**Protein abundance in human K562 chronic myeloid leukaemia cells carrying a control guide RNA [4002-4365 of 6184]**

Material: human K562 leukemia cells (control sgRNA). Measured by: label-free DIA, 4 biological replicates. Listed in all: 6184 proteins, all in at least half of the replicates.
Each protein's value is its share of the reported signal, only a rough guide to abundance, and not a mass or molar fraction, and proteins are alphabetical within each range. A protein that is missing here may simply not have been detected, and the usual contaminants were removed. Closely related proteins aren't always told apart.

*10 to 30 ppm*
AAR2 (Protein AAR2 homolog); ABCC4 (ATP-binding cassette sub-family C member 4); ABHD12 (Lysophosphatidylserine lipase ABHD12); ACBD6 (Acyl-CoA-binding domain-containing protein 6); ACSM2B (Acyl-coenzyme A synthetase ACSM2B, mitochondrial); ACTR10 (Actin-related protein 10); ACTR1B (Beta-centractin); ACVR1 (Activin receptor type-1); ADISSP (Adipose-secreted signaling protein); ADO (2-aminoethanethiol dioxygenase); AFF4 (AF4/FMR2 family member 4); AGA (N(4)-(beta-N-acetylglucosaminyl)-L-asparaginase); AGPAT3 (1-acyl-sn-glycerol-3-phosphate acyltransferase gamma).
AIRIM (AFG2-interacting ribosome maturation factor); AKAP9 (A-kinase anchor protein 9); AKT2 (RAC-beta serine/threonine-protein kinase); ALG13 (UDP-N-acetylglucosamine transferase subunit ALG13); ALG3 (Dol-P-Man:Man(5)GlcNAc(2)-PP-Dol alpha-1,3-mannosyltransferase); ALKBH4 (Alpha-ketoglutarate-dependent dioxygenase alkB homolog 4); ANAPC5 (Anaphase-promoting complex subunit 5); ANKRD13A (Ankyrin repeat domain-containing protein 13A); AP1S2 (AP-1 complex subunit sigma-2); AP5M1 (AP-5 complex subunit mu-1); APOL2 (Apolipoprotein L2); ARG2 (Arginase-2, mitochondrial); ARHGEF6 (Rho guanine nucleotide exchange factor 6).
ARID2 (AT-rich interactive domain-containing protein 2); ARIH2 (E3 ubiquitin-protein ligase ARIH2); ARL5A (ADP-ribosylation factor-like protein 5A); ASB15 (Ankyrin repeat and SOCS box protein 15); ASCC2 (Activating signal cointegrator 1 complex subunit 2); ASMTL (Probable bifunctional dTTP/UTP pyrophosphatase/methyltransferase protein); ATG12 (Ubiquitin-like protein ATG12); ATG4B (Cysteine protease ATG4B); ATG5 (Autophagy protein 5); ATL2 (Atlastin-2); ATP23 (Mitochondrial inner membrane protease ATP23 homolog); ATP6AP2 (Renin receptor); ATP7A (Copper-transporting ATPase 1).
ATPAF2 (ATP synthase mitochondrial F1 complex assembly factor 2); BAIAP2L1 (BAR/IMD domain-containing adapter protein 2-like 1); BAZ1A (Bromodomain adjacent to zinc finger domain protein 1A); BET1L (BET1-like protein); BLOC1S4 (Biogenesis of lysosome-related organelles complex 1 subunit 4); BPGM (Bisphosphoglycerate mutase); BPTF (Nucleosome-remodeling factor subunit BPTF); BRMS1 (Breast cancer metastasis-suppressor 1); BSDC1 (BSD domain-containing protein 1); BUB1B (Mitotic checkpoint serine/threonine-protein kinase BUB1 beta); CA1 (Carbonic anhydrase 1); CAAP1 (Caspase activity and apoptosis inhibitor 1); CACTIN (Splicing factor Cactin).
CAMLG (Guided entry of tail-anchored proteins factor CAMLG); CANT1 (Soluble calcium-activated nucleotidase 1); CAPN7 (Calpain-7); CARS2 (Probable cysteine--tRNA ligase, mitochondrial); CBR4 (3-oxoacyl-[acyl-carrier-protein] reductase); CCDC90B (Coiled-coil domain-containing protein 90B, mitochondrial); CCDC93 (Coiled-coil domain-containing protein 93); CCNB2 (G2/mitotic-specific cyclin-B2); CCNT1 (Cyclin-T1); CD151 (CD151 antigen); CDC25C (M-phase inducer phosphatase 3); CDK2AP1/CDK2AP2 (Cyclin-dependent kinase 2-associated protein 1); CDK4 (Cyclin-dependent kinase 4).
CDK7 (Cyclin-dependent kinase 7); CENPF (Centromere protein F); CGGBP1 (CGG triplet repeat-binding protein 1); CHCHD5 (Coiled-coil-helix-coiled-coil-helix domain-containing protein 5); CHMP2B (Charged multivesicular body protein 2b); CLK3 (Dual specificity protein kinase CLK3); CNNM3 (Metal transporter CNNM3); CNOT4 (CCR4-NOT transcription complex subunit 4); CNOT7 (CCR4-NOT transcription complex subunit 7); COA1 (Cytochrome c oxidase assembly factor 1 homolog); COG3 (Conserved oligomeric Golgi complex subunit 3); COG6 (Conserved oligomeric Golgi complex subunit 6); COPS7A (COP9 signalosome complex subunit 7a).
COQ3 (Ubiquinone biosynthesis O-methyltransferase, mitochondrial); COQ9 (Ubiquinone biosynthesis protein COQ9, mitochondrial); COX17 (Cytochrome c oxidase copper chaperone); CRAT (Carnitine O-acetyltransferase); CUX1 (Homeobox protein cut-like 1); CWC27 (Spliceosome-associated protein CWC27 homolog); CXXC1 (CXXC-type zinc finger protein 1); CYB5A (Cytochrome b5); CYB5R2 (NADH-cytochrome b5 reductase 2); CYBA (Cytochrome b-245 light chain); CYBC1 (Cytochrome b-245 chaperone 1); DAB2 (Disabled homolog 2); DCP2 (m7GpppN-mRNA hydrolase).
DDX31 (ATP-dependent DNA helicase DDX31); DDX55 (ATP-dependent RNA helicase DDX55); DERA (Deoxyribose-phosphate aldolase); DGAT1 (Diacylglycerol O-acyltransferase 1); DGCR8 (Microprocessor complex subunit DGCR8); DGUOK (Deoxyguanosine kinase, mitochondrial); DHX33 (ATP-dependent RNA helicase DHX33); DNAJB4 (DnaJ homolog subfamily B member 4); DOCK2 (Dedicator of cytokinesis protein 2); DUSP23 (Dual specificity protein phosphatase 23); ECSIT (Evolutionarily conserved signaling intermediate in Toll pathway, mitochondrial); EHMT2 (Histone-lysine N-methyltransferase EHMT2); ELL (RNA polymerase II elongation factor ELL).
ELP6 (Elongator complex protein 6); ENDOD1 (Endonuclease domain-containing 1 protein); ERCC2 (General transcription and DNA repair factor IIH helicase subunit XPD); ERCC6L (DNA excision repair protein ERCC-6-like); ERGIC3 (Endoplasmic reticulum-Golgi intermediate compartment protein 3); FAHD1 (Oxaloacetate tautomerase FAHD1, mitochondrial); FAR1 (Fatty acyl-CoA reductase 1); FBXL12 (F-box/LRR-repeat protein 12); FBXO22 (F-box only protein 22); FBXO4 (F-box only protein 4); FHL2 (Four and a half LIM domains protein 2); FIGNL1 (Fidgetin-like protein 1); FKBP14 (Peptidyl-prolyl cis-trans isomerase FKBP14).
FMC1 (Protein FMC1 homolog); FOXJ3 (Forkhead box protein J3); FRA10AC1 (Protein FRA10AC1); FTO (Alpha-ketoglutarate-dependent dioxygenase FTO); FUCA1 (Tissue alpha-L-fucosidase); FYB1 (FYN-binding protein 1); GAK (Cyclin-G-associated kinase); GALNT1 (Polypeptide N-acetylgalactosaminyltransferase 1); GAN (Gigaxonin); GCC2 (GRIP and coiled-coil domain-containing protein 2); GCLC (Glutamate--cysteine ligase catalytic subunit); GDF15 (Growth/differentiation factor 15); GGACT (Gamma-glutamylaminecyclotransferase).
GIT2 (ARF GTPase-activating protein GIT2); GLRX2 (Glutaredoxin-2, mitochondrial); GMDS (GDP-mannose 4,6 dehydratase); GMEB1 (Glucocorticoid modulatory element-binding protein 1); GOLGB1 (Golgin subfamily B member 1); GOLT1B (Vesicle transport protein GOT1B); GOSR1 (Golgi SNAP receptor complex member 1); GPAT3 (Glycerol-3-phosphate acyltransferase 3); GPATCH8 (G patch domain-containing protein 8); GPHN (Gephyrin); GSTZ1 (Maleylacetoacetate isomerase); GTF2H1 (General transcription factor IIH subunit 1); GTF2H3 (General transcription factor IIH subunit 3).
HAUS1 (HAUS augmin-like complex subunit 1); HDGFL3 (Hepatoma-derived growth factor-related protein 3); HDHD2 (Haloacid dehalogenase-like hydrolase domain-containing protein 2); HEBP1 (Heme-binding protein 1); HECTD3 (E3 ubiquitin-protein ligase HECTD3); HEMK2 (Methyltransferase HEMK2); HIP1R (Huntingtin-interacting protein 1-related protein); HOOK3 (Protein Hook homolog 3); HS1BP3 (HCLS1-binding protein 3); HSD17B7 (3-keto-steroid reductase/17-beta-hydroxysteroid dehydrogenase 7); IBTK (Inhibitor of Bruton tyrosine kinase); IFNGR1 (Interferon gamma receptor 1); IFT25 (Intraflagellar transport protein 25 homolog).
ILRUN (Protein ILRUN); INTS12 (Integrator complex subunit 12); INTS5 (Integrator complex subunit 5); INTS7 (Integrator complex subunit 7); INTS8 (Integrator complex subunit 8); IRGQ (Immunity-related GTPase family Q protein); ISG20L2 (Interferon-stimulated 20 kDa exonuclease-like 2); KDSR (3-ketodihydrosphingosine reductase); KHDC4 (KH homology domain-containing protein 4); KIF13B (Kinesin-like protein KIF13B); KIF1B (Kinesin-like protein KIF1B); KIF21A (Kinesin-like protein KIF21A); KIF23 (Kinesin-like protein KIF23).
KLC4 (Kinesin light chain 4); KMT5C (Histone-lysine N-methyltransferase KMT5C); KNL1 (Outer kinetochore KNL1 complex subunit KNL1); KNOP1 (Lysine-rich nucleolar protein 1); L3HYPDH (Trans-3-hydroxy-L-proline dehydratase); LACTB (Serine beta-lactamase-like protein LACTB, mitochondrial); LATS1 (Serine/threonine-protein kinase LATS1); LMF2 (Lipase maturation factor 2); LPCAT3 (Lysophospholipid acyltransferase 5); LRCH3 (DISP complex protein LRCH3); LRIF1 (Ligand-dependent nuclear receptor-interacting factor 1); LRRC8A (Volume-regulated anion channel subunit LRRC8A); LUZP1 (Leucine zipper protein 1).
LYRM4 (LYR motif-containing protein 4); MAN1A1 (Mannosyl-oligosaccharide 1,2-alpha-mannosidase IA); MAN1A2 (Mannosyl-oligosaccharide 1,2-alpha-mannosidase IB); MAP2K4 (Dual specificity mitogen-activated protein kinase kinase 4); MAP3K7 (Mitogen-activated protein kinase kinase kinase 7); MAP7 (Ensconsin); MARS2 (Methionine--tRNA ligase, mitochondrial); MED16 (Mediator of RNA polymerase II transcription subunit 16); MED17 (Mediator of RNA polymerase II transcription subunit 17); MED4 (Mediator of RNA polymerase II transcription subunit 4); METTL16 (RNA N(6)-adenosine-methyltransferase METTL16); MFSD1 (Lysosomal dipeptide transporter MFSD1); Mgu (Uroporphyrinogen-III synthase).
MICALL1 (MICAL-like protein 1); MLST8 (Target of rapamycin complex subunit LST8); MOB3A (MOB kinase activator 3A); MOCOS (Molybdenum cofactor sulfurase); MOSPD2 (Motile sperm domain-containing protein 2); MPV17L2 (Mpv17-like protein 2); MRPL14 (Large ribosomal subunit protein uL14m); MRPL32 (Large ribosomal subunit protein bL32m); MTERF2 (Transcription termination factor 2, mitochondrial); MTMR1 (Phosphatidylinositol-3-phosphate phosphatase MTMR1); MTMR6 (Phosphatidylinositol-3,5-bisphosphate 3-phosphatase MTMR6); MTRR (Methionine synthase reductase); NAA35 (N-alpha-acetyltransferase 35, NatC auxiliary subunit).
NACA4P (Putative nascent polypeptide-associated complex subunit alpha-like protein); NARF (Nuclear prelamin A recognition factor); NBEAL2 (Neurobeachin-like protein 2); NCALD (Neurocalcin-delta); NCAPD3 (Condensin-2 complex subunit D3); NCAPG2 (Condensin-2 complex subunit G2); NCAPH2 (Condensin-2 complex subunit H2); NCOA3 (Nuclear receptor coactivator 3); NCR3LG1 (Natural cytotoxicity triggering receptor 3 ligand 1); NDE1 (Nuclear distribution protein nudE homolog 1); NDUFAF1 (Complex I intermediate-associated protein 30, mitochondrial); NEDD1 (Protein NEDD1); NEK7 (Serine/threonine-protein kinase Nek7).
NEU1 (Sialidase-1); NFKBIB (NF-kappa-B inhibitor beta); NHERF2 (Na(+)/H(+) exchange regulatory cofactor NHE-RF2); NSRP1 (Nuclear speckle splicing regulatory protein 1); NUDT16 (U8 snoRNA-decapping enzyme); NUDT16L1 (Tudor-interacting repair regulator protein); OIP5 (Protein Mis18-beta); OVCA2 (Esterase OVCA2); PARD6B (Partitioning defective 6 homolog beta); PARP12 (Protein mono-ADP-ribosyltransferase PARP12); PARVB (Beta-parvin); PCIF1 (mRNA (2'-O-methyladenosine-N(6)-)-methyltransferase); PDE4DIP (Myomegalin).
PDF (Peptide deformylase, mitochondrial); PDSS1 (All trans-polyprenyl-diphosphate synthase PDSS1); PEX1 (Peroxisomal ATPase PEX1); PHKG2 (Phosphorylase b kinase gamma catalytic chain, liver/testis isoform); PI4K2A (Phosphatidylinositol 4-kinase type 2-alpha); PI4KB (Phosphatidylinositol 4-kinase beta); PIGU (GPI-anchor transamidase component PIGU); PIK3CB (Phosphatidylinositol 4,5-bisphosphate 3-kinase catalytic subunit beta isoform); PIK3R4 (Phosphoinositide 3-kinase regulatory subunit 4); PKN3 (Serine/threonine-protein kinase N3); PNPLA2 (Patatin-like phospholipase domain-containing protein 2); PNPLA8 (Calcium-independent phospholipase A2-gamma); POGLUT1 (Protein O-glucosyltransferase 1).
POLE (DNA polymerase epsilon catalytic subunit A); POP4 (Ribonuclease P protein subunit p29); PPP1R11 (E3 ubiquitin-protein ligase PPP1R11); PRKCD (Protein kinase C delta type); PRKCQ (Protein kinase C theta type); PRPSAP1 (Phosphoribosyl pyrophosphate synthase-associated protein 1); PRTFDC1 (Phosphoribosyltransferase domain-containing protein 1); PSRC1 (Proline/serine-rich coiled-coil protein 1); PSTPIP2 (Proline-serine-threonine phosphatase-interacting protein 2); PTCD1 (Pentatricopeptide repeat-containing protein 1, mitochondrial); Q6ZSR9 (Uncharacterized protein FLJ45252); QSOX2 (Sulfhydryl oxidase 2); RAB31 (Ras-related protein Rab-31).
RAB3IL1 (Guanine nucleotide exchange factor for Rab-3A); RAB43 (Ras-related protein Rab-43); RABGEF1 (Rab5 GDP/GTP exchange factor); RANBP10 (Ran-binding protein 10); RBFOX2/RBFOX1 (RNA binding protein fox-1 homolog 2); RCN1 (Reticulocalbin-1); RECQL4 (ATP-dependent DNA helicase Q4); RENBP (N-acylglucosamine 2-epimerase); RFX1 (MHC class II regulatory factor RFX1); RNF123 (E3 ubiquitin-protein ligase RNF123); RNF138 (E3 ubiquitin-protein ligase RNF138); RNF214 (RING finger protein 214); RNPC3 (RNA-binding region-containing protein 3).
RPAP2 (Putative RNA polymerase II subunit B1 CTD phosphatase RPAP2); RPUSD3 (Mitochondrial mRNA pseudouridine synthase RPUSD3); RSBN1 (Lysine-specific demethylase 9); SAMD1 (Sterile alpha motif domain-containing protein 1); SAP30 (Histone deacetylase complex subunit SAP30); SATB2 (DNA-binding protein SATB2); SCAP (Sterol regulatory element-binding protein cleavage-activating protein); SELENOH (Selenoprotein H); SELENOT (Thioredoxin reductase-like selenoprotein T); SERINC1 (Serine incorporator 1); SETD1A (Histone-lysine N-methyltransferase SETD1A); SETD3 (Actin-histidine N-methyltransferase); SFT2D3 (Vesicle transport protein SFT2C).
SFXN2 (Sideroflexin-2); SGMS1 (Phosphatidylcholine:ceramide cholinephosphotransferase 1); SHCBP1 (SHC SH2 domain-binding protein 1); SIL1 (Nucleotide exchange factor SIL1); SKA1 (SKA complex subunit 1); SKP2 (S-phase kinase-associated protein 2); SLC18B1 (MFS-type transporter SLC18B1); SLC25A15 (Mitochondrial ornithine transporter 1); SLC25A32 (Solute carrier family 25 member 32); SLC25A33 (Solute carrier family 25 member 33); SLC25A40 (Mitochondrial glutathione transporter SLC25A40); SLC27A4 (Long-chain fatty acid transport protein 4); SLC27A6 (Long-chain fatty acid transport protein 6).
SLC39A1 (Zinc transporter ZIP1); SLMAP (Sarcolemmal membrane-associated protein); SMAD4 (Mothers against decapentaplegic homolog 4); SMYD3 (Histone-lysine N-methyltransferase SMYD3); SNX11 (Sorting nexin-11); SRGAP2 (SLIT-ROBO Rho GTPase-activating protein 2); STAT6 (Signal transducer and activator of transcription 6); STRIP1 (Striatin-interacting protein 1); STXBP1 (Syntaxin-binding protein 1); TAF4 (Transcription initiation factor TFIID subunit 4); TAF5 (Transcription initiation factor TFIID subunit 5); TAF8 (Transcription initiation factor TFIID subunit 8); TAPT1 (Transmembrane anterior posterior transformation protein 1 homolog).
TBC1D13 (TBC1 domain family member 13); TGOLN2 (Trans-Golgi network integral membrane protein 2); THNSL1 (Threonine synthase-like 1); TM7SF2 (Delta(14)-sterol reductase TM7SF2); TMEM177 (Transmembrane protein 177); TMEM179B (Transmembrane protein 179B); TMEM201 (Transmembrane protein 201); TMEM223 (Transmembrane protein 223); TMEM263 (Transmembrane protein 263); TMEM69 (Transmembrane protein 69); TMLHE (Trimethyllysine dioxygenase, mitochondrial); TNFAIP3 (Tumor necrosis factor alpha-induced protein 3); TPRKB (EKC/KEOPS complex subunit TPRKB).
TRAM1 (Translocating chain-associated membrane protein 1); TRAPPC13 (Trafficking protein particle complex subunit 13); TRIM24 (Transcription intermediary factor 1-alpha); TRIM59 (Tripartite motif-containing protein 59); TRIP11 (Thyroid receptor-interacting protein 11); TRMT6 (tRNA (adenine(58)-N(1))-methyltransferase non-catalytic subunit TRM6); TRUB2 (Pseudouridylate synthase TRUB2, mitochondrial); TSEN2 (tRNA-splicing endonuclease subunit Sen2); TSEN54 (tRNA-splicing endonuclease subunit Sen54); TTF2 (Transcription termination factor 2); TTI2 (TELO2-interacting protein 2); TUSC3 (Dolichyl-diphosphooligosaccharide--protein glycosyltransferase subunit TUSC3); TXN2 (Thioredoxin, mitochondrial).
UBE2E3 (Ubiquitin-conjugating enzyme E2 E3); UBE2J1 (Ubiquitin-conjugating enzyme E2 J1); UBE2J2 (Ubiquitin-conjugating enzyme E2 J2); UBL7 (Ubiquitin-like protein 7); UBXN10 (UBX domain-containing protein 10); UQCC5 (Ubiquinol-cytochrome c reductase complex assembly factor 5); USP22 (Ubiquitin carboxyl-terminal hydrolase 22); USP28 (Ubiquitin carboxyl-terminal hydrolase 28); USP34 (Ubiquitin carboxyl-terminal hydrolase 34); UXT (Protein UXT); VPS51 (Vacuolar protein sorting-associated protein 51 homolog); VPS8 (Vacuolar protein sorting-associated protein 8 homolog); WAC (WW domain-containing adapter protein with coiled-coil).
WASHC3 (WASH complex subunit 3); WDR41 (WD repeat-containing protein 41); WDR45 (WD repeat domain phosphoinositide-interacting protein 4); WWC3 (Protein WWC3); XRCC4 (DNA repair protein XRCC4); XXYLT1 (Xyloside xylosyltransferase 1); YIPF5 (Protein YIPF5); YIPF6 (Protein YIPF6); ZC3H7B (Zinc finger CCCH domain-containing protein 7B); ZCCHC17 (Zinc finger CCHC domain-containing protein 17); ZCCHC9 (Zinc finger CCHC domain-containing protein 9); ZFC3H1 (Zinc finger C3H1 domain-containing protein); ZFPM1 (Zinc finger protein ZFPM1).